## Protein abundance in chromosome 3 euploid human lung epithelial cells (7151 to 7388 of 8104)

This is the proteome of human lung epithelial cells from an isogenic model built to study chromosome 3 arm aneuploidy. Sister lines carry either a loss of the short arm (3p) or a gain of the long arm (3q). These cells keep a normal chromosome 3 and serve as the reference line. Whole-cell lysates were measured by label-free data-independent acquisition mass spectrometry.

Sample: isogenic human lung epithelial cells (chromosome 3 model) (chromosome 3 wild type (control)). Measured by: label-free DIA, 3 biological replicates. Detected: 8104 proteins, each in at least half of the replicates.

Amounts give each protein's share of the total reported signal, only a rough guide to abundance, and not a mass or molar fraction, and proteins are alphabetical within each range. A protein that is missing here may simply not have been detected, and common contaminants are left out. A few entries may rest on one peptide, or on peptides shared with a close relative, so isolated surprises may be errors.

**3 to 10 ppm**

* ABAT
* ABCC3
* ACTR3B
* ADARB1
* ADGRG1
* ADIPOR1
* AEBP2
* AGO3
* ALKBH8
* ALS2
* ANKRD16
* ANKRD39
* ANKRD40
* ANKRD49
* APOBEC3B
* AREG
* ARF1
* ARFGEF3
* ARHGAP11A
* ARL6
* ASRGL1
* ATAD2B
* ATP8B1
* ATXN7L3
* AZI2
* B3GALNT1
* BCKDK
* BRF2
* BRMS1
* C14orf119
* C16orf74
* C1GALT1C1
* C4orf33
* CAMK1D
* CAMKMT
* CAPN5
* CARD18
* CARD6
* CCDC9B
* CCN1
* CDK19
* CDKN1B
* CENPL
* CENPN
* CEP120
* CEP20
* CFAP97
* CLCA2
* CLIP2
* CLU
* CLYBL
* CNOT6L
* COA5
* COQ10B
* COX18
* COX6A1
* CRACDL
* CRLS1
* CRYL1
* CRYM
* CUL7
* CYB561
* CYSRT1
* CYTH1
* DCAF16
* DCBLD2
* DENND6A
* DGKH
* DMKN
* DMTN
* DNAAF2
* DNMT3A
* DONSON
* DPYD
* DSTYK
* EIF2AK3
* ELF2
* ELOVL4
* ENTPD5
* EPHB4
* EVI5L
* EXT2
* EYA4
* FADS3
* FANCB
* FANCM
* FBXO11
* FOS
* FOXO1
* GALNT4
* GLCE
* GMPR
* GPBP1
* GPR107
* GRAMD2B
* GTF2H2C
* HACD4
* HDAC7
* HELZ2
* HERPUD1
* HOMEZ
* HSD17B11
* HTRA1
* ICAM1
* IFT80
* ILRUN
* ING1
* INPP4A
* IQCB1
* KATNAL1
* KATNBL1
* KBTBD2
* KCTD2
* KDM2B
* KDM4B
* KDM4C
* KDM5C
* KLHDC3
* KMT2D
* KRIT1
* LARP6
* LIN37
* LIPE
* LPIN2
* LRP10
* LRP11
* LYSMD1
* MACIR
* MAFK
* MAP3K5
* MARCHF7
* MARK1
* MB21D2
* MELTF
* MICAL2
* MIGA1
* MLLT6
* MLXIP
* MND1
* MPPE1
* MUS81
* MYBL2
* MYLK
* MZT2A
* NANP
* NBR1
* NEK3
* NFKBIL1
* NOCT
* NOTCH3
* NR1H2
* NSD2
* NSUN3
* NTAQ1
* OTUD5
* PATZ1
* PBX1
* PEAK1
* PGAM4
* PHF19
* PHF20L1
* PIK3C2B
* PITX1
* PLEKHM2
* PMS2CL
* POLL
* PPM1E
* PPP1R37
* PRICKLE3
* PRKAG2
* PTPRJ
* RAB28
* RAD54L2
* RALGPS2
* RAPGEF1
* RECQL4
* REPIN1
* REPS2
* RGL2
* RHPN2
* RIC1
* RNF223
* SAPCD2
* SARM1
* SENP5
* SERPINB7
* SFRP1
* SFXN5
* SH3YL1
* SHB
* SIN3B
* SLC18B1
* SLC22A4
* SLC29A2
* SLC29A3
* SLF1
* SMIM13
* SMTN
* SMUG1
* SNCA
* SNRNP25
* SNX21
* SPPL2B
* SPRYD3
* STC2
* TBC1D7
* TBCK
* TECPR2
* TERF1
* TICRR
* TINF2
* TLCD4
* TNFAIP2
* TOPORS
* TRIM59
* TRIM7
* TTC38
* USP1
* USP33
* VCPKMT
* WEE1
* WHR1
* ZBED1
* ZBTB24
* ZDHHC12
* ZDHHC21
* ZFAND3
* ZFAND5
* ZFYVE27
* ZNF28
* ZNF395
* ZNF492
* ZNF551
* ZNF556
* ZNF564
* ZNF672
* ZNF677
* ZNF771